# JMJD8 – JmjC domain-containing protein 8 in Homo sapiens [Q96S16]

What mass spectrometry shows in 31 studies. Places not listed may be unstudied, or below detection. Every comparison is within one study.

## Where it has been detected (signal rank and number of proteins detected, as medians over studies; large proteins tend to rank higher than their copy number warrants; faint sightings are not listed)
- 2-cell embryo	rank 3000 of 6100 (1 study)
- IMR-90 cells	rank 4100 of 7500 (1 study)
- sperm	rank 4000 of 6800 (2 studies, 3500 to 4500)
- A431 cells	rank 4500 of 8000 (2 studies, 3900 to 5100)
- pancreatic islets	rank 4200 of 6900 (1 study)
- HL-60 cells	rank 3900 of 5900 (1 study)
- KM12C cells	rank 4400 of 6800 (1 study)
- jejunal enteroids	rank 4400 of 6700 (1 study)
- SH-SY5Y cells	rank 5000 of 8400 (1 study)
- SK-MEL-147 cells	rank 4900 of 8000 (1 study)
- melanoma cells	rank 4800 of 7400 (1 study)
- fibroblasts	rank 4900 of 7600 (1 study)
- Huh7 cells (Homo sapiens with MERS coronavirus)	rank 4700 of 6900 (1 study)
- induced pluripotent stem cells	rank 5300 of 7800 (3 studies, 4000 to 6200)
- TT cells	rank 5400 of 8100 (1 study)
- iPSC-derived cardiomyocytes	rank 6400 of 11000 (1 study)
- embryonic stem cells	rank 5800 of 8900 (1 study)
- foreskin fibroblasts	rank 5800 of 8800 (1 study)
- embryoid bodies	rank 6000 of 8900 (1 study)

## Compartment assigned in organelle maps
- nucleus (UniProt gives endoplasmic reticulum and cytoplasm)	NCI-H1568 cells
- nucleosol (UniProt gives endoplasmic reticulum and cytoplasm)	HCC827 cells
- endoplasmic reticulum	HEK293 cells

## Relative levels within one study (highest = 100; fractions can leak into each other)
- HCC2157 cells 100, MDA-MB-453 cells 73, SUM185PE cells 67, MDA-MB-231 cells 63, down to MDA-MB-468 cells 49

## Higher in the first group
- iPSC 201B7 vs parental dermal fibroblasts [human induced pluripotent stem cells 201B7 vs human dermal fibroblasts HDF1388 in culture]: 3× (n=3)
- RMC-7977 (24 h) vs DMSO [human PANC-1 pancreatic cancer cells]: 1.5× (n=3)
- hypoxia vs normoxia, both at pH 7.4 [human SW1222 colorectal cancer cells]: 2.3× (n=3)

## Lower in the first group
- alpha variant SARS-CoV-2 (7 days) vs not infected [human Calu-3 lung adenocarcinoma cells]: 1.4× (n=3)
- replicative senescent vs proliferative [total lysate of human IMR90 lung fibroblasts]: 2.9× (n=4)
- Inflachromene (5 days) vs untreated [proliferative early-passage human IMR90 lung fibroblasts]: 1.5× (n=3)
- serum starvation (0.01% FBS, 1 day) vs complete medium [proliferative early-passage human IMR90 lung fibroblasts]: 1.6× (n=3)
- day 7 of neuronal induction vs undifferentiated iPSCs [human iPSC-derived cells carrying doxycycline-inducible NGN2, cultured feeder-free]: quantified only in iPSC (n=3)
- day 14 of neuronal induction vs undifferentiated iPSCs [human iPSC-derived cells carrying doxycycline-inducible NGN2, cultured feeder-free]: quantified only in iPSC (n=3)
- day 4 of differentiation vs day 0 iPSCs [human Ff-I01 iPSCs differentiated into hepatocyte-like cells in 2D culture]: 2.5× (n=2)
- day 7 of differentiation vs day 0 iPSCs [human Ff-I01 iPSCs differentiated into hepatocyte-like cells in 2D culture]: 2.8× (n=3)
- day 9 of differentiation vs day 0 iPSCs [human Ff-I01 iPSCs differentiated into hepatocyte-like cells in 2D culture]: 2.5× (n=3)
- day 11 of differentiation vs day 0 iPSCs [human Ff-I01 iPSCs differentiated into hepatocyte-like cells in 2D culture]: 1.8× (n=3)
- doxycycline-induced CTTN knockdown vs uninduced [Mel-167 circulating melanoma tumor cell line with doxycycline-inducible CTTN shRNA]: 2.4× (n=3)
- 10 µM TCBPA vs DMSO (4 days) [in vitro differentiated human SGBS adipocytes]: 1.5× (n=4)
- 10 µM TBBPA vs DMSO (8 days) [in vitro differentiated human SGBS adipocytes]: 2× (n=4)
- 10 µM TCBPA vs DMSO (8 days) [in vitro differentiated human SGBS adipocytes]: 1.7× (n=4)
- acidic pH 6.4 vs pH 7.4, both in hypoxia [human SW1222 colorectal cancer cells]: quantified only in hypoxia pH 7.4 (n=3)

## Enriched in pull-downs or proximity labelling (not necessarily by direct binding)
- nanoparticle set B enrichment vs no nanoparticles [human cerebrospinal fluid peptides in the flow-through of mixed-mode anion exchange glycopeptide enrichment]: quantified only in Nanoparticle B (n=2)